4-coumarate--CoA ligase 1 (4CL1) in Arabidopsis thaliana [Q42524]

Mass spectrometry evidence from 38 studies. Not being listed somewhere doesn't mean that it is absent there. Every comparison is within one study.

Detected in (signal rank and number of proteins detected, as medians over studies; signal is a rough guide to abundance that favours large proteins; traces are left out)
* root  #910 of 5700 (6 studies, 150 to 4100)
* seedling  #1600 of 4700 (15 studies, middle half 1200 to 1900)
* shoot  #1800 of 4400 (5 studies, 1100 to 2400)
* whole plant  #1900 of 4600 (5 studies, 1200 to 5500)
* leaf  #1600 of 3200 (4 studies, 1400 to 1900)
* rosette  #2000 of 3800 (3 studies, 1300 to 2300)
* seed  #2900 of 7800 (1 study)
* leaf epidermis (Arabidopsis thaliana with Fusarium graminearum)  #2400 of 3600 (1 study)

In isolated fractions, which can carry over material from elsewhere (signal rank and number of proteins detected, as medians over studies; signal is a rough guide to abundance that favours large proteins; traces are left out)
* hypocotyl, cytosol  #640 of 2900 (1 study)

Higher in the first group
* 8 h high light vs normal light, in deg1 mutant — leaves of 5-week-old Arabidopsis thaliana Col-0 plants — 1.5x (n=4)
* 300 mM mannitol vs control, 24 h — roots of Arabidopsis thaliana Col-0 seedlings — 2.2x (n=4)
* flg22 (3 h) vs untreated — 10-day-old Arabidopsis thaliana Col-0 seedlings grown in liquid culture — 1.5x (n=4)
* flg22 (16 h) vs untreated — 10-day-old Arabidopsis thaliana Col-0 seedlings grown in liquid culture — 2x (n=3)
* nitrogen starvation vs control with nitrogen — Arabidopsis thaliana Col-0 plants — 5.2x (n=4)
* nitrogen starvation vs control with nitrogen, in atg5 knockout — Arabidopsis thaliana plants — 4.5x (n=4)
* nitrogen starvation vs control with nitrogen, in atg7 knockout — Arabidopsis thaliana plants — 4.4x (n=4)
* nitrogen starvation vs control with nitrogen, in atg8 nine-gene mutant — Arabidopsis thaliana plants — 4x (n=4)

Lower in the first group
* 10 mM KNO3 vs 1 mM KNO3, in Col-0 wild type — roots of 11-day-old Arabidopsis thaliana seedlings — 2.2x (n=4)
* 10 mM KNO3 vs 1 mM KNO3, in anac mutant — roots of 11-day-old Arabidopsis thaliana seedlings — 2.6x (n=3)
* imbibed (48 h) vs after-ripened seeds, monosomal fraction — seeds of Arabidopsis thaliana accession Cvi-0 — 2.8x (n=3)
* carbon starvation vs control with carbon — Arabidopsis thaliana Col-0 plants — 3.8x (n=4)
* carbon starvation vs control with carbon, in atg5 knockout — Arabidopsis thaliana plants — 5.1x (n=4)
* carbon starvation vs control with carbon, in atg7 knockout — Arabidopsis thaliana plants — 5.3x (n=4)
* carbon starvation vs control with carbon, in atg8 nine-gene mutant — Arabidopsis thaliana plants — 5.1x (n=4)

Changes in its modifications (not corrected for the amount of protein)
* K139 ubiquitination (K-ε-GG) (Q42524): dexamethasone (10 µM, 6 h, VND7 induction) vs mock, in VND7-VP16-GR line — 10-day-old Arabidopsis thaliana seedlings — 1.6x lower (n=4)
* K335 ubiquitination (K-ε-GG) (Q42524): dexamethasone (10 µM, 6 h, VND7 induction) vs mock, in VND7-VP16-GR line — 10-day-old Arabidopsis thaliana seedlings — 2.6x lower (n=4)